**LOC100194161 L-ascorbate peroxidase in Zea mays**

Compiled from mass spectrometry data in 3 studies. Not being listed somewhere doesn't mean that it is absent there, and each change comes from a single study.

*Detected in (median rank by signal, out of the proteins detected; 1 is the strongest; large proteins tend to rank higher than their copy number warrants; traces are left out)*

• root	no. 560 of 5200 (1 study)
• leaf	no. 410 of 1700 (1 study)

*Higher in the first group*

• leaves of popcorn maize seedlings of the osmotic-tolerant inbred line 1824-2 | PEG osmotic stress vs control in tolerant line | 2.1-fold (n=3)
• leaves of popcorn maize seedlings of the osmotic-sensitive inbred line 1877-3 | PEG osmotic stress vs control in sensitive line | 1.9-fold (n=3)

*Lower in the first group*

• leaves of drought-sensitive popcorn inbred line L61 (Zea mays var. everta) | water stress vs well-watered | 1.5-fold (n=3)